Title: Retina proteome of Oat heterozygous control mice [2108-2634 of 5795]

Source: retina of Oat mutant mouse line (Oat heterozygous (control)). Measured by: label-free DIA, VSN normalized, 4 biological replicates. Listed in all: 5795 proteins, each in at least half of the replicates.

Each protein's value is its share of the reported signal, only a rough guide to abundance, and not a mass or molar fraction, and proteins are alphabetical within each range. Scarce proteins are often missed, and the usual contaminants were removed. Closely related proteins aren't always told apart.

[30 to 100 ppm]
- Aacs
- Aamdc
- Abcd3
- Abcf3
- Abhd16a
- Abi1
- Abi2
- Acadsb
- Acp2
- Actr10
- Actr5
- Adam10
- Agap3
- Agl
- Agpat1
- Ahdc1
- Aimp2
- Akap8
- Alkbh5
- Als2
- Anxa1
- Anxa3
- Anxa7
- Ap3s1
- Apaf1
- Aplp2
- Apoa4
- Appl2
- Arfgef1
- Arfgef3
- Arfip1
- Arglu1
- Arhgef10l
- Arid1b
- Arih1
- Arl8b
- Arxes1
- Ash2l
- Atat1
- Atox1
- Atp1a2
- Atp5mg
- Atp6ap2
- Atp6v1g2
- Atp8a1
- Atp8a2
- Bacc1
- Bbs2
- Bcr
- Birc6
- Blvrb
- Brox
- Brsk2
- Bsn
- Bud31
- C1qbp
- Cadm4
- Cald1
- Camk1d
- Camk4
- Carhsp1
- Caskin1
- Cbr3
- Ccdc22
- Ccdc6
- Ccnk
- Cct6b
- Cdc23
- Cdc42ep4
- Cdc5l
- Cdk11b
- Cdk5rap3
- Cds2
- Cdv3
- Cenpv
- Cep170b
- Cfap36
- Champ1
- Chchd6
- Chmp6
- Ciapin1
- Clip2
- Clns1a
- Clpp
- Clstn1
- Cnot3
- Cnot7
- Cog2
- Cops7a
- Coro2b
- Cox4i2
- Cox6b1
- Cox7a2l
- Cplx4
- Cpq
- Cryzl1
- Csk
- Csl
- Csrp1
- Cst3
- Cstf1
- Ctdp1
- Ctnnd2
- Ctr9
- Ctsb
- Ctsc
- Cwf19l1
- Cyp51a1
- Cyria
- Dach1
- Dcaf1
- Dcaf11
- Ddx39a
- Denr
- Dgke
- Dhcr7
- Dhfr
- Dhrs1
- Dhx16
- Dhx29
- Dhx36
- Dip2b
- Dis3l2
- Dlgap4
- Dmap1
- Dnajb4
- Dnajc17
- Dnajc5
- Dnajc6
- Dnajc8
- Dynlt1
- Echdc1
- Eea1
- Eef1akmt2
- Eef1e1
- Eefsec
- Efl1
- Eif1ax
- Eipr1
- Elavl2
- Emc3
- Enah
- Endod1
- Entpd2
- Ep400
- Erc1
- Ergic3
- Evl
- Exoc4
- Exoc8
- Exog
- Exosc10
- Exosc6
- Fads2
- Fahd2a
- Fam136a
- Fam177a1
- Fam98a
- Fcsk
- Flii
- Flnb
- Fn3krp
- Fntb
- Fry
- Fsd1l
- Fyttd1
- Gabbr1
- Gale
- Gatad2a
- Gba1
- Gca
- Gfpt1
- Gga1
- Gid8
- Gigyf2
- Git1
- Gldc
- Glmn
- Gmppa
- Gmppb
- Gnat2
- Gnb2
- Gng7
- Gngt2
- Gnl1
- Gnpda1
- Gnpda2
- Golga5
- Grcc10
- Grk2
- Gsk3a
- Gss
- Gtf2b
- Gtf3c3
- Gtpbp4
- Hadh
- Hat1
- Herc2
- Herc4
- Hexim1
- Hikeshi
- Hm13
- Hmgcl
- Hsd17b11
- Igbp1
- Igf2bp2
- Igsf21
- Ikbkb
- Ilkap
- Impact
- Ints1
- Ints7
- Iqgap2
- Iqsec1
- Iqsec3
- Irf2bp1
- Irf2bpl
- Isca2
- Ist1
- Itprid1
- Kdsr
- Kif13b
- Kif3a
- Kif3b
- Kifap3
- Klc2
- Kpna6
- Lamp1
- Lamp2
- Las1l
- Lemd3
- Lin7a
- Lin7c
- Llgl1
- Lman2l
- Lpcat1
- Lpgat1
- Lrit1
- Lrrc57
- Lypla2
- M6pr
- Macroh2a2
- Maged1
- Maged2
- Man2b1
- Map1lc3b
- Mapk8ip3
- Marchf5
- Mast1
- Mbd3
- Mcm2
- Mcm4
- Mcm5
- Mcm6
- Mcm7
- Mcrip1
- Mdc1
- Me2
- Mest
- Metap1
- Mms19
- Mmut
- Mon2
- Morf4l1
- Mpdz
- Mrpl12
- Mrpl37
- Mtap
- Mtfp1
- Mtmr3
- Mtmr9
- Mtnd1
- Mtnd4
- Mtss2
- Mtx2
- Mvb12b
- Mvk
- Naa50
- Ncoa1
- Ndrg4
- Ndufa2
- Ndufa6
- Ndufb7
- Necab2
- Nectin1
- Negr1
- Nelfcd
- Ngly1
- Nhlrc2
- Nit1
- Nlgn3
- Nme1
- Nme3
- Npepl1
- Nphp1
- Nrbp1
- Nt5c2
- Nt5c3a
- Nudt14
- Nudt16l1
- Nup58
- Nxnl2
- Ogfr
- Opa3
- Oplah
- Osbp
- Otud7b
- Otx2
- Oxr1
- Pacs2
- Paf1
- Pak1ip1
- Pak3
- Pank4
- Pax6
- Pbx1
- Pcdh1
- Pcdh7
- Pcmt1
- Pcnt
- Pcsk1n
- Pcyox1l
- Pcyt2
- Pdcd4
- Pdhx
- Pdpk1
- Pes1
- Pex19
- Pfkfb2
- Pgam5
- Phf3
- Pin4
- Plcb4
- Plch1
- Plch2
- Plec
- Plxna1
- Pmpcb
- Poldip2
- Ppef2
- Ppie
- Ppil2
- Ppm1e
- Ppp1r11
- Ppp1r12a
- Ppp1r21
- Ppp2r5c
- Ppwd1
- Prcc
- Prdm13
- Prkag1
- Prkd1
- Prorsd1
- Prps1
- Prpsap2
- Prr3
- Prrc2a
- Psme2
- Psme3ip1
- Psmg1
- Ptges2
- Ptk2
- Ptk7
- Ptpn2
- Ptpra
- Ptprd
- Ptrh2
- Rab1b
- Rab3gap2
- Rab8a
- Rab8b
- Rabgap1
- Rabif
- Rabl6
- Rap1gap
- Rbbp5
- Rbbp6
- Rbm15b
- Rbm27
- Rbm5
- Rbpms
- Rdh10
- Retreg3
- Rgs9
- Rgs9bp
- Rhoa
- Rimoc1
- Rock2
- Rpap3
- Rpl37a
- Rprd2
- Rps27l
- Rragc
- Rrp9
- Rsrc2
- Rundc3a
- Samhd1
- Sap130
- Sbf1
- Scaf8
- Scarb2
- Scyl2
- Sec16a
- Sec23b
- Sec63
- Sel1l
- Selenoh
- Selenot
- Setd3
- Sf3b4
- Sfxn5
- Sgip1
- Sh3glb2
- Shoc2
- Sipa1l3
- Sirpa
- Slc12a9
- Slc27a4
- Slc2a3
- Slc32a1
- Slc44a1
- Slc9a1
- Slk
- Smad2
- Smap2
- Smarca2
- Smndc1
- Smpd3
- Smug1
- Snrpc
- Sntb1
- Snx15
- Snx5
- Snx6
- Spcs1
- Sphkap
- Sptb
- Srcin1
- Srrm1
- Srsf9
- Stag1
- Stag2
- Stam2
- Stau1
- Stk11ip
- Strn
- Strn3
- Suclg1
- Sugp1
- Supt16h
- Synpr
- Synrg
- Syvn1
- Tbcel
- Tbl2
- Tdrkh
- Tenm3
- Terf2
- Tex10
- Tigar
- Tmcc1
- Tmco1
- Tmem167a
- Tmod2
- Tnik
- Tnks1bp1
- Tnpo2
- Toe1
- Tom1
- Tor1aip1
- Tpmt
- Tppp
- Tppp3
- Trappc1
- Trappc8
- Trim9
- Trio
- Trir
- Trmt5
- Ttc5
- Ttyh1
- Tusc3
- Txlna
- Uba3
- Uba5
- Ube2h
- Ube2j1
- Ube2v2
- Ubxn6
- Uck1
- Ufm1
- Ugp2
- Upf2
- Usp11
- Vamp2
- Vamp4
- Virma
- Vma22
- Vps37b
- Vps39
- Vps51
- Vps72
- Vrk1
- Vrk3
- Vta1
- Washc2
- Wdr11
- Wdr13
- Wdr18
- Wdr26
- Wdr35
- Wdr48
- Wiz
- Wrnip1
- Wtap
- Xpc
- Xrcc1
- Xrcc6
- Yy1
- Zc3h11a
- Zc3h18
- Zc3hc1
- Zmym2
- Zmynd8
- Znf219
- Zpr1
- Zranb2